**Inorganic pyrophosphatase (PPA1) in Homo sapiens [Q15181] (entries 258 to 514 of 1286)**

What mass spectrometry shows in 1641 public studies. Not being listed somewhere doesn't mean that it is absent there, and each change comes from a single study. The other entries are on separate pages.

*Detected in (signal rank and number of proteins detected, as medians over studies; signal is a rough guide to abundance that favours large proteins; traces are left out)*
• RPTEC/TERT1 cells: rank 240 of 3300 (2 studies, 200 to 290)
• SUIT-2 cells: rank 200 of 2300 (2 studies, 160 to 240)
• lung tumor: rank 300 of 4700 (5 studies, 130 to 920)
• HFFF-TERT fibroblasts (Homo sapiens with human cytomegalovirus): rank 330 of 5800 (1 study)
• choroid plexus organoids: rank 340 of 6300 (1 study)
• LM2 cells: rank 370 of 7400 (1 study)
• H4 cells: rank 310 of 5100 (1 study)
• U1 cells (Homo sapiens with Human immunodeficiency virus 1): rank 350 of 6400 (1 study)
• hippocampal graft (Homo sapiens with Mus musculus): rank 380 of 7600 (1 study)
• SET-2 cells: rank 330 of 5900 (1 study)
• SH-SY5Y cells: rank 360 of 7100 (16 studies, middle half 270 to 420)
• A549 cells (Homo sapiens with Influenza A virus): rank 360 of 7100 (4 studies, 200 to 2500)
• A549-ACE2 cells (Homo sapiens with Severe acute respiratory syndrome coronavirus 2): rank 330 of 5700 (3 studies, 160 to 1100)
• HEL92.1.7 cells: rank 330 of 5800 (1 study)
• A549 cells (Homo sapiens with Severe acute respiratory syndrome coronavirus 2): rank 280 of 4100 (4 studies, 150 to 1000)
• trophectoderm stem cells: rank 240 of 3000 (1 study)
• neurons: rank 330 of 5800 (1 study)
• Huh1 cells: rank 340 of 5900 (2 studies, 250 to 420)
• ovarian clear cell carcinoma cells: rank 340 of 6100 (1 study)
• T47D cells: rank 290 of 4300 (8 studies, middle half 250 to 390)
• diffuse intrinsic pontine glioma cells: rank 220 of 2600 (1 study)
• Calu-3 cells (Homo sapiens with Severe acute respiratory syndrome coronavirus 2): rank 380 of 7400 (4 studies, 190 to 430)
• A549-ACE2 cells (Homo sapiens with Severe acute respiratory syndrome-related coronavirus): rank 330 of 5700 (1 study)
• pancreatic tumor: rank 320 of 5100 (4 studies, 220 to 470)
• T2 cells: rank 300 of 4700 (1 study)
• jejunal enterocytes: rank 350 of 6200 (1 study)
• HEK293T cells (Homo sapiens with Severe acute respiratory syndrome coronavirus 2): rank 320 of 5200 (1 study)
• premotor cortex: rank 270 of 3700 (1 study)
• prostate tumor xenograft: rank 170 of 1500 (1 study)
• Huh7 cells (Homo sapiens with SARS coronavirus): rank 360 of 6500 (1 study)
• Ishikawa cells: rank 330 of 5400 (2 studies, 300 to 370)
• jejunal enteroids: rank 370 of 6700 (1 study)
• endothelial colony forming cells: rank 410 of 8300 (1 study)
• adipocytes: rank 280 of 3700 (2 studies, 240 to 320)
• H441 cells: rank 400 of 7600 (3 studies, 180 to 740)
• SGBS preadipocytes: rank 230 of 2600 (1 study)
• vagina (microbial community with Homo sapiens): rank 100 of 520 (1 study)
• MOLT-4 cells: rank 340 of 5600 (2 studies, 240 to 440)
• pancreatic cancer cells: rank 360 of 6300 (3 studies, 300 to 1300)
• trophectoderm-like cells: rank 420 of 8600 (1 study)
• Huh7 xenograft tumor (Homo sapiens with Mus musculus): rank 300 of 4400 (1 study)
• lung adenocarcinoma cells: rank 340 of 5600 (3 studies, 170 to 590)
• U251 cells: rank 340 of 5400 (3 studies, 220 to 420)
• cortical plate: rank 230 of 2600 (1 study)
• HPNE cells: rank 330 of 4900 (1 study)
• neural stem cells: rank 430 of 8400 (2 studies, 370 to 490)
• A549-ACE2 cells: rank 350 of 5700 (3 studies, 140 to 1200)
• ML-2 cells: rank 360 of 5800 (1 study)
• HUVEC-CS cells: rank 360 of 5900 (1 study)
• naive pluripotent stem cells: rank 310 of 4300 (1 study)
• SCC13 cells: rank 310 of 4400 (1 study)
• ACHN cells: rank 280 of 3400 (1 study)
• RKO cells: rank 340 of 5200 (9 studies, middle half 210 to 480)
• mobilized peripheral blood CD34+ cells: rank 430 of 8300 (1 study)
• meibomian gland carcinoma cells: rank 290 of 3800 (1 study)
• cardiac fibroblasts: rank 270 of 3200 (2 studies, 100 to 440)
• HGEK-16 gingival keratinocytes (Homo sapiens with Aggregatibacter actinomycetemcomitans): rank 280 of 3300 (1 study)
• TT cells: rank 430 of 8100 (1 study)
• T cells: rank 300 of 3700 (7 studies, 190 to 1000)
• cancer-associated fibroblasts: rank 400 of 6700 (2 studies, 120 to 660)
• HepAD38 cells: rank 320 of 4400 (1 study)
• memory T cells: rank 360 of 5500 (1 study)
• brown adipocytes: rank 270 of 3100 (1 study)
• granulosa cells: rank 310 of 4000 (4 studies, 270 to 410)
• SKOV3-IP1 cells: rank 390 of 6300 (1 study)
• intestinal organoid monolayers (Homo sapiens with microbial community): rank 390 of 6300 (1 study)
• 3D intestinal model (Homo sapiens with Entamoeba histolytica): rank 170 of 1200 (1 study)
• dorsal subventricular zone: rank 140 of 770 (1 study)
• SK-MEL-147 cells: rank 440 of 8000 (1 study)
• kidney tubulointerstitium: rank 410 of 6800 (1 study)
• keratinocytes: rank 320 of 4100 (6 studies, 220 to 490)
• colon mucosa: rank 300 of 3700 (4 studies, 220 to 440)
• ERα-CALUX cells: rank 340 of 4700 (1 study)
• HEL cells: rank 370 of 5500 (1 study)
• MDA-MB-231 cells: rank 320 of 4100 (40 studies, middle half 220 to 450)
• SW480 and SW620 cells: rank 300 of 3700 (1 study)
• lymphoblastoid cells: rank 300 of 3600 (2 studies, 230 to 380)
• low-density neutrophils: rank 290 of 3200 (1 study)
• HUVEC: rank 400 of 6000 (7 studies, 300 to 620)
• mammary xenograft tumor (Homo sapiens with Mus musculus): rank 460 of 8100 (1 study)
• jejunal mucosa: rank 410 of 6400 (1 study)
• upper respiratory tract swabs (Homo sapiens with Severe acute respiratory syndrome coronavirus 2): rank 180 of 1200 (1 study)
• SaOS-2 cells: rank 380 of 5400 (2 studies, 310 to 450)
• MRC-5 cells: rank 310 of 3500 (3 studies, 230 to 830)
• cancer cell lines: rank 430 of 6900 (2 studies, 210 to 650)
• 92-1 cells: rank 280 of 2900 (1 study)
• QH cells: rank 310 of 3500 (1 study)
• OSU-CLL cells: rank 150 of 840 (1 study)
• A-498 cells: rank 380 of 5300 (2 studies, 320 to 430)
• 3D intestinal model: rank 170 of 1100 (1 study)
• tear fluid: rank 250 of 2400 (7 studies, 120 to 510)
• THP-1 cells (Homo sapiens with Mycobacterium marinum): rank 290 of 3100 (1 study)
• SK-OV-3 cells: rank 300 of 3400 (6 studies, 110 to 780)
• KBM-7 cells: rank 450 of 7500 (1 study)
• teratoma: rank 300 of 3400 (1 study)
• iPSC-derived myoblasts: rank 400 of 5700 (1 study)
• neuroepithelial stem cells: rank 300 of 3200 (1 study)
• liver metastasis: rank 440 of 7000 (1 study)
• epidermis of skin equivalent: rank 320 of 3700 (1 study)
• urothelial cells: rank 460 of 7500 (1 study)
• bronchial epithelial cells (Homo sapiens with Severe acute respiratory syndrome coronavirus 2): rank 390 of 5400 (1 study)
• urothelial cells (Homo sapiens with BK polyomavirus): rank 460 of 7500 (1 study)
• MDA-MB-231-LM2 cells: rank 400 of 5600 (1 study)
• cortical organoids: rank 370 of 4800 (5 studies, 210 to 1100)
• cholangiocytes: rank 460 of 7500 (1 study)
• tumor: rank 420 of 6200 (1 study)
• RT-112 cells: rank 270 of 2600 (2 studies, 250 to 290)
• aortic endothelial cells: rank 420 of 6100 (2 studies, 340 to 510)
• bronchial epithelial cells (Homo sapiens with Severe acute respiratory syndrome-related coronavirus): rank 400 of 5400 (1 study)
• thyroid gland: rank 340 of 4000 (3 studies, 310 to 710)
• dermal microvascular endothelial cells: rank 440 of 6700 (2 studies, 300 to 580)
• NCI-H929 cells: rank 500 of 8500 (1 study)
• Calu-3 cells: rank 470 of 7400 (2 studies, 410 to 530)
• NCH82 cells: rank 280 of 2600 (1 study)
• iPSC-derived neurons: rank 450 of 6800 (6 studies, 340 to 1400)
• UT-7 cells: rank 420 of 5900 (1 study)
• KM12 cells: rank 410 of 5500 (2 studies, 180 to 630)
• H1975 cells: rank 300 of 3000 (1 study)
• fibroblasts (Homo sapiens with human cytomegalovirus): rank 450 of 6600 (1 study)
• AML blasts: rank 420 of 5800 (2 studies, 330 to 520)
• dorsolateral prefrontal cortex: rank 300 of 2800 (1 study)
• paraganglioma: rank 330 of 3500 (1 study)
• CD34+ bone marrow cells: rank 360 of 4100 (1 study)
• lung: rank 320 of 3400 (9 studies, middle half 250 to 380)
• cytotrophoblast progenitor cells: rank 300 of 2900 (1 study)
• MEG-01 cells: rank 480 of 7300 (2 studies, 350 to 610)
• prostate: rank 280 of 2500 (3 studies, 200 to 420)
• patient-derived tumoroids: rank 460 of 6600 (1 study)
• OKF6/TERT1 cells: rank 370 of 4100 (1 study)
• adrenal medulla: rank 280 of 2400 (1 study)
• stem cell-derived cerebral organoids: rank 430 of 5600 (1 study)
• NT2-D1 cells: rank 400 of 4800 (1 study)
• HepG2 cells: rank 440 of 6000 (20 studies, middle half 350 to 720)
• ECRF24 cells: rank 330 of 3300 (1 study)
• SiHa cells: rank 220 of 1400 (1 study)
• HCCLM3 cells: rank 440 of 5800 (1 study)
• MFM223 and MDA-MB-231 cells: rank 480 of 6900 (1 study)
• HGEK-16 gingival keratinocytes (Homo sapiens with Aggregatibacter aphrophilus with Aggregatibacter actinomycetemcomitans): rank 330 of 3300 (1 study)
• Huh7 cells (Homo sapiens with Poliovirus): rank 240 of 1800 (1 study)
• urinary bladder: rank 320 of 3100 (2 studies, 230 to 410)
• H4 neuroglioma cells: rank 340 of 3500 (1 study)
• C-33 A cells: rank 220 of 1400 (1 study)
• monocyte-derived mature dendritic cells (Homo sapiens with Human alphaherpesvirus 2): rank 360 of 3900 (1 study)
• rectal cancer: rank 370 of 4000 (1 study)
• HMC3 cells: rank 530 of 8100 (2 studies, 130 to 930)
• aortic smooth muscle cells: rank 430 of 5300 (1 study)
• iPSC-derived neural cells: rank 540 of 8300 (1 study)
• ileum: rank 350 of 3500 (1 study)
• RD cells: rank 520 of 7700 (2 studies, 140 to 900)
• cerebral organoids: rank 440 of 5400 (9 studies, middle half 330 to 540)
• mature monocyte-derived dendritic cells (Homo sapiens with human herpesvirus 2): rank 370 of 3800 (1 study)
• THP-1 cells (Homo sapiens with Semliki Forest virus): rank 420 of 4900 (1 study)
• subcutaneous adipose tissue: rank 330 of 3100 (4 studies, 290 to 360)
• RCC4 cells: rank 480 of 6300 (1 study)
• pluripotent stem cell-derived neurons: rank 380 of 4100 (1 study)
• valve interstitial cells: rank 520 of 7600 (1 study)
• RD cells (Homo sapiens with Enterovirus A71): rank 310 of 2600 (1 study)
• epiretinal membrane: rank 200 of 1200 (1 study)
• aortic valve: rank 380 of 3800 (1 study)
• hESC-derived organoids: rank 510 of 7200 (1 study)
• NCM460 cells: rank 220 of 1300 (1 study)
• HCC827 cells: rank 410 of 4500 (2 studies, 330 to 490)
• CD4+CCR6+ T cells: rank 430 of 5000 (1 study)
• VCaP cells: rank 490 of 6300 (2 studies, 310 to 660)
• induced pluripotent stem cells: rank 510 of 7000 (20 studies, middle half 460 to 760)
• HGEK-16 gingival keratinocytes: rank 340 of 3100 (1 study)
• epidermal keratinocytes: rank 340 of 2900 (3 studies, 240 to 1900)
• cartilage chondrocytes: rank 340 of 3100 (1 study)
• A549-hACE2 cells: rank 510 of 6700 (1 study)
• SW1463 cells: rank 580 of 8600 (1 study)
• kidney tubules: rank 440 of 5000 (1 study)
• PSN1 cells: rank 590 of 8900 (1 study)
• vertebra: rank 470 of 5700 (1 study)
• DKFZ-BT40 cells: rank 470 of 5600 (1 study)
• pericytes: rank 510 of 6500 (1 study)
• WM-266-4 cells: rank 310 of 2500 (1 study)
• MCF10A cells: rank 370 of 3400 (11 studies, middle half 200 to 520)
• H1299 cells: rank 540 of 7300 (3 studies, 300 to 700)
• CD8+ CAR-T cells: rank 500 of 6400 (1 study)
• tumor pericytes: rank 470 of 5600 (1 study)
• A549-hACE2 cells (Homo sapiens with Severe acute respiratory syndrome coronavirus 2): rank 520 of 6700 (1 study)
• Ewing sarcoma cells: rank 540 of 7300 (1 study)
• MelJuSo cells: rank 450 of 5000 (2 studies, 250 to 660)
• mesenchymal stem cells: rank 440 of 4800 (4 studies, 360 to 1300)
• thymus: rank 360 of 3100 (1 study)
• skin tumor: rank 520 of 6500 (1 study)
• SK-MEL-2 cells: rank 520 of 6600 (1 study)
• PNT1A cells: rank 470 of 5300 (1 study)
• KGN cells: rank 420 of 4100 (3 studies, 270 to 460)
• Capan-2 cells: rank 320 of 2400 (3 studies, 130 to 340)
• ChiPS4 cells: rank 410 of 3900 (1 study)
• pancreatic stellate cells: rank 340 of 2600 (2 studies, 320 to 360)
• germinal vesicle oocytes: rank 510 of 6000 (1 study)
• bronchial epithelial cells: rank 400 of 3700 (3 studies, 360 to 730)
• UPMM2 cells: rank 360 of 3000 (1 study)
• SNU-423 cells: rank 530 of 6600 (1 study)
• NCI-H2030 cells: rank 490 of 5600 (2 studies, 350 to 640)
• cerebellar cortex: rank 220 of 1100 (2 studies, 210 to 230)
• dermal lymphatic endothelial cells: rank 450 of 4600 (1 study)
• AML cells: rank 510 of 6000 (3 studies, 140 to 840)
• naive T cells: rank 490 of 5400 (1 study)
• iPSC-derived astrocytes (Homo sapiens with JC polyomavirus): rank 580 of 7600 (1 study)
• Huh7 cells (Homo sapiens with Zika virus): rank 280 of 1800 (1 study)
• C1R cells: rank 320 of 2200 (1 study)
• CD34+ hematopoietic stem/progenitor cells: rank 560 of 7000 (1 study)
• ocular surface: rank 270 of 1600 (1 study)
• monocyte-derived mature dendritic cells: rank 420 of 3900 (1 study)
• U-87 MG cells: rank 580 of 7400 (3 studies, 390 to 780)
• MUTZ-3 cells: rank 440 of 4200 (1 study)
• hematopoietic stem cells: rank 400 of 3500 (1 study)
• HFFF-TERT fibroblasts: rank 570 of 6900 (2 studies, 440 to 700)
• umbilical vein endothelial cells: rank 440 of 4100 (6 studies, 260 to 790)
• mature monocyte-derived dendritic cells (Homo sapiens with human herpesvirus 1): rank 420 of 3800 (1 study)
• lateral ganglionic eminence: rank 190 of 770 (1 study)
• metastatic pancreatic ductal adenocarcinoma tumor: rank 580 of 7000 (1 study)
• pancreatic duct-like organoids: rank 500 of 5200 (2 studies, 330 to 670)
• OV231 cells: rank 590 of 7200 (1 study)
• HT-1080 cells: rank 490 of 5000 (5 studies, 330 to 750)
• HFFF2 cells (Homo sapiens with Human betaherpesvirus 5): rank 580 of 6800 (1 study)
• THP-1 cells: rank 470 of 4400 (18 studies, middle half 410 to 640)
• astrocytes (Homo sapiens with Severe acute respiratory syndrome coronavirus 2): rank 520 of 5600 (1 study)
• monocyte-derived mature dendritic cells (Homo sapiens with Human alphaherpesvirus 1): rank 440 of 3900 (1 study)
• SUIT-2.028 cells: rank 300 of 1700 (1 study)
• mature monocyte-derived dendritic cells: rank 440 of 3800 (1 study)
• air-liquid interface bronchial epithelial cultures (Homo sapiens with Rhinovirus C): rank 310 of 1900 (1 study)
• iPSC-derived midbrain dopaminergic neurons: rank 580 of 6800 (2 studies, 430 to 740)
• AC16 cells (Homo sapiens with Severe acute respiratory syndrome coronavirus 2): rank 470 of 4400 (1 study)
• embryonic stem cells: rank 600 of 7100 (6 studies, 460 to 1300)
• pluripotent stem cells: rank 540 of 5600 (1 study)
• HCC38 cells: rank 220 of 960 (1 study)
• cortical neurons: rank 330 of 2200 (1 study)
• ovarian carcinoma: rank 480 of 4400 (1 study)
• MCF7 and T47D cells: rank 620 of 7400 (1 study)
• SK-MEL-239 cells: rank 490 of 4700 (1 study)
• pancreatic tumor epithelium: rank 410 of 3200 (1 study)
• HFFF-TERT fibroblasts (Homo sapiens with Vaccinia virus): rank 600 of 6900 (2 studies, 480 to 720)
• 2102Ep cells: rank 410 of 3200 (1 study)
• UPMM3 cells: rank 410 of 3200 (1 study)
• glioblastoma tumor: rank 410 of 3100 (1 study)
• hepatocyte spheroids: rank 420 of 3200 (3 studies, 340 to 530)
• activated CD4+ T cells: rank 430 of 3400 (1 study)
• EA.hy926 cells: rank 650 of 7900 (2 studies, 470 to 840)
• stem cell-derived islets: rank 500 of 4700 (1 study)
• medial ganglionic eminence: rank 200 of 760 (1 study)
• striatum: rank 220 of 840 (1 study)
• T24 cells: rank 410 of 3000 (3 studies, 270 to 660)
• LN-229 cells: rank 330 of 2000 (2 studies, 290 to 370)
• NBL-S cells: rank 470 of 3900 (1 study)
• DKFZ-BT66 cells: rank 570 of 5700 (1 study)
• C-28/I2 cells: rank 470 of 3800 (1 study)
• SK-N-SH cells (Homo sapiens with West Nile virus): rank 430 of 3200 (1 study)
• iPSC-derived cortical neurons: rank 560 of 5500 (2 studies, 440 to 680)
• Hs68 cells: rank 260 of 1200 (1 study)
• midbrain organoids: rank 500 of 4400 (2 studies, 320 to 690)
• HFFF-TERT fibroblasts (Homo sapiens with Human betaherpesvirus 5): rank 640 of 7000 (2 studies, 390 to 890)
• synovial fibroblasts: rank 490 of 4100 (2 studies, 340 to 630)
• lymph node: rank 340 of 2000 (1 study)